== Tjp3, Tight junction protein ZO-3 in Mus musculus [Q9QXY1] ==

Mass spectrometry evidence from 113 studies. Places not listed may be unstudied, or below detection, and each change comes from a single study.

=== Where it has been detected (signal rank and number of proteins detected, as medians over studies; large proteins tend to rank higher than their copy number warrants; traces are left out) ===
* ileum  #900 of 6100 (1 study)
* distal colon  #1000 of 6000 (1 study)
* colon epithelium (Mus musculus with Citrobacter rodentium)  #1100 of 6300 (1 study)
* proximal colon  #1100 of 5900 (1 study)
* IMG microglial cells  #1400 of 8300 (1 study)
* intestinal crypts  #1200 of 3800 (2 studies, 470 to 1800)
* colon epithelial cells  #1600 of 5800 (4 studies, 1000 to 2000)
* intestinal epithelial cells  #1800 of 7300 (1 study)
* small intestine epithelium  #1500 of 4200 (2 studies, 1300 to 1700)
* colon  #2100 of 7500 (5 studies, 1700 to 3000)
* intestinal organoids  #1800 of 4600 (3 studies, 1600 to 2400)
* colon (Mus musculus with Citrobacter rodentium)  #1800 of 4700 (1 study)
* intestine  #2600 of 7600 (3 studies, 1500 to 2700)
* hepatocytes  #2600 of 7100 (2 studies, 2500 to 2600)
* large intestine  #2600 of 7300 (1 study)
* jejunum  #2400 of 5400 (3 studies, 2300 to 3600)
* gastric epithelial cells  #2300 of 4400 (1 study)
* primary hepatocytes  #2600 of 4900 (2 studies, 2400 to 2700)
* alveolar type 2 cells  #2300 of 3700 (1 study)
* small intestine  #2900 of 6000 (2 studies)
* liver  #2800 of 5400 (52 studies, middle half 2300 to 3200)
* stomach  #3400 of 7700 (3 studies, 2800 to 4500)
* paw skin  #3200 of 6900 (2 studies, 2900 to 3600)
* cecum  #2600 of 4200 (1 study)
* lung tumor  #2700 of 4400 (1 study)
* lung  #4000 of 8500 (4 studies, 2800 to 4800)
* Paneth cells (Mus musculus with Salmonella enterica)  #3000 of 4600 (1 study)
* kidney  #3800 of 6700 (8 studies, middle half 3100 to 4600)
* Paneth cells  #3200 of 4600 (1 study)
* pancreatic cancer organoids  #3400 of 5100 (1 study)
* brain  #4400 of 8300 (2 studies, 2800 to 6000)
* retina  #3800 of 5800 (1 study)
* kidney tubules  #4100 of 6100 (2 studies, 3900 to 4400)
* CGR8 cells  #4200 of 6000 (1 study)
* pancreas  #4700 of 7400 (2 studies, 4000 to 5400)
* mast cells  #4500 of 6600 (1 study)

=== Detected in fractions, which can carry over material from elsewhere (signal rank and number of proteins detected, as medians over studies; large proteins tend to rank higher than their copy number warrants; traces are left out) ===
* liver, extracellular matrix  #96 of 2800 (1 study)

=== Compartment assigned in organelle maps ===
* plasma membrane  liver

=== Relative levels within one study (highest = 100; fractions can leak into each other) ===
* liver 100, kidney 72, brain 32
* liver 100, kidney 57, brain 30
* large intestine 100, liver 87, small intestine 72, stomach 65, down to kidney 27

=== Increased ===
* anti-IgM (40 h) vs naive — B cells purified from lymph nodes of adult C57BL/6 mice — 3.5× (n=3)
* anti-IgM + anti-CD40 + IL-4 (40 h) vs naive — B cells purified from lymph nodes of adult C57BL/6 mice — 2.9× (n=3)
* anti-IgM + IL-4 (40 h) vs naive — B cells purified from lymph nodes of adult C57BL/6 mice — 3.8× (n=3)
* DSS colitis day 38 vs healthy — decellularized extracellular matrix of colon from mice — 8.8× (n=5)
* DSS colitis day 80 vs healthy — decellularized extracellular matrix of colon from mice — 7.3× (n=5)
* 24 h 2D culture of primary hepatocytes vs whole liver — primary hepatocytes isolated from liver of adult male C57BL/6NTac mice and 2D-cultured vs liver of adult male C57BL/6NTac mice — 2.1× (n=8)

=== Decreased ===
* Compound 27 Elovl1 inhibitor (5 days) vs vehicle — cytoplasmic fraction of bone marrow cells from INR leukemic mice co-cultured with bone marrow endothelial cells — 2.1× (n=3)
* Compound 27 Elovl1 inhibitor (7 days) vs vehicle — membrane fraction of bone marrow cells from INR leukemic mice co-cultured with bone marrow endothelial cells — quantified only in 7 d vehicle (n=3)
* liver-specific Lonp1 knockout vs wild type — liver of mice — 2× (n=3)
* old (24 months) vs young (3 months) — whole lung of C57BL/6 mice — quantified only in young (n=4)
* corneal abrasion (18 h) vs basal, in Pax6+/+ mice — tears of adult female mice — 2.2× (n=5)
* corneal abrasion (18 h) vs basal, in Pax6+/- mutant mice — tears of adult female mice — 1.9× (n=5)

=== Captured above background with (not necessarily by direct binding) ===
* cilia-targeted BioID2 vs BioID2 alone, both wild type — streptavidin pull-downs from biotin-labelled mouse IMCD3 cells — 2.6× (n=6, technical repeats)
* CLOCK pull-down vs IgG control, ZT4 — chromatin immunoprecipitates from formaldehyde-crosslinked kidney of C57BL/6N mice — 3.4× (n=4)
* CLOCK pull-down vs IgG control, ZT7 — chromatin immunoprecipitates from formaldehyde-crosslinked liver of C57BL/6N mice — 16× (n=4)

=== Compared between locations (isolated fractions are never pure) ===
* distal vs proximal colon epithelium — Mus musculus — 1.6× lower (n=4)
* kidney vs brain — Mus musculus — 2.2× higher (n=2)
* kidney vs brain — Mus musculus — 1.8× higher (n=2)
* kidney vs liver, ZT4 — Mus musculus nuclear extract — 3.5× lower (n=3)
* kidney vs liver, ZT7 — Mus musculus nuclear extract — 2.9× lower (n=3)
* kidney vs liver, ZT10 — Mus musculus nuclear extract — 2.6× lower (n=3)
* liver vs brain — Mus musculus — 3.1× higher (n=2)
* liver vs brain — Mus musculus — 3.3× higher (n=2)
* lung vs liver, ZT7 — Mus musculus nuclear extract — 5× lower (n=3)
* lung vs liver, ZT10 — Mus musculus nuclear extract — 2.1× lower (n=3)
* epithelial cell-enriched fraction vs whole jejunum tissue — Mus musculus — 1.6× higher (n=9)

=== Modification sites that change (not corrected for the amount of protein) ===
* S103 phosphorylation (Q9QXY1): JAK2 V617F vs wild-type JAK2, both untreated — mouse Ba/F3 pro-B cells expressing JAK2 — quantified only in WT untreated (n=4)
* S103 phosphorylation (Q9QXY1): EPO vs untreated, wild-type JAK2 — mouse Ba/F3 pro-B cells expressing JAK2 — quantified only in WT untreated (n=4)
* S103 phosphorylation (Q9QXY1): 72 h of epiblast-like cell induction vs untreated — mouse embryonic stem cells (E14TG2a) differentiated towards epiblast-like cells — 5.6× higher (n=4)
* S111 phosphorylation (Q9QXY1): JAK2 V617F vs wild-type JAK2, both untreated — mouse Ba/F3 pro-B cells expressing JAK2 — 1.9× lower (n=4)
* S111 phosphorylation (Q9QXY1): 72 h of epiblast-like cell induction vs untreated — mouse embryonic stem cells (E14TG2a) differentiated towards epiblast-like cells — 26× higher (n=4)
* S111 phosphorylation (Q9QXY1): 48 h after partial hepatectomy vs before (0 h) — liver of mice undergoing partial hepatectomy — 18× lower (n=2)
* S111 phosphorylation (Q9QXY1): long-acting glucagon analogue vs vehicle, chow diet — liver of mice — 1.5× lower (n=4)
* S111 phosphorylation (Q9QXY1): full-length Fgfr2 overexpression vs GFP — mouse NMuMG mammary epithelial cells stably expressing the indicated construct — 1.7× lower (n=4)
* S111 phosphorylation (Q9QXY1): Fgfr2 lacking exon 18 overexpression vs GFP — mouse NMuMG mammary epithelial cells stably expressing the indicated construct — 3.9× lower (n=4)
* S111 phosphorylation (Q9QXY1): Fgfr2 lacking exon 18 vs full-length Fgfr2 — mouse NMuMG mammary epithelial cells stably expressing the indicated construct — 2.2× lower (n=4)
* S111 phosphorylation (Q9QXY1): Fgfr2 lacking exon 18 fused to Bicc1 vs full-length Fgfr2 fused to Bicc1 — mouse NMuMG mammary epithelial cells stably expressing the indicated construct — 2.7× lower (n=3)
* S195 phosphorylation (Q9QXY1): full-length Fgfr2 overexpression vs GFP — mouse NMuMG mammary epithelial cells stably expressing the indicated construct — 1.7× lower (n=4)
* S195 phosphorylation (Q9QXY1): Fgfr2 lacking exon 18 overexpression vs GFP — mouse NMuMG mammary epithelial cells stably expressing the indicated construct — 3.4× lower (n=4)
* S195 phosphorylation (Q9QXY1): Fgfr2 lacking exon 18 vs full-length Fgfr2 — mouse NMuMG mammary epithelial cells stably expressing the indicated construct — 2× lower (n=4)
* S311 phosphorylation (Q9QXY1): Ybx1 shRNA knockdown vs non-targeting shRNA — mouse Ba/F3 pro-B cells expressing JAK2 V617F — 1.7× higher (n=4)
* S343 phosphorylation (Q9QXY1): 72 h of epiblast-like cell induction vs untreated — mouse embryonic stem cells (E14TG2a) differentiated towards epiblast-like cells — 12× higher (n=4)
* S343 phosphorylation (Q9QXY1): 1-NM-PP1 vs DMSO pretreatment, both with 4OHT induction — Erk1-knockout, Erk2-null mouse embryonic stem cells expressing analogue-sensitive Erk2 Q103A and inducible cRAF-ErT2 — 1.3× lower (n=3)
* S343 phosphorylation (Q9QXY1): long-acting glucagon analogue vs vehicle, chow diet — liver of mice — 1.8× lower (n=4)
* S356 phosphorylation (Q9QXY1): 72 h of epiblast-like cell induction vs untreated — mouse embryonic stem cells (E14TG2a) differentiated towards epiblast-like cells — 29× higher (n=4)
* S359 phosphorylation (Q9QXY1): 72 h of epiblast-like cell induction vs untreated — mouse embryonic stem cells (E14TG2a) differentiated towards epiblast-like cells — 31× higher (n=4)
* S359 phosphorylation (Q9QXY1): Fgfr2 lacking exon 18 overexpression vs GFP — mouse NMuMG mammary epithelial cells stably expressing the indicated construct — quantified only in GFP control (n=4)
* S584 phosphorylation (Q9QXY1): Ybx1 shRNA knockdown vs non-targeting shRNA — mouse Ba/F3 pro-B cells expressing JAK2 V617F — quantified only in shNT control (n=4)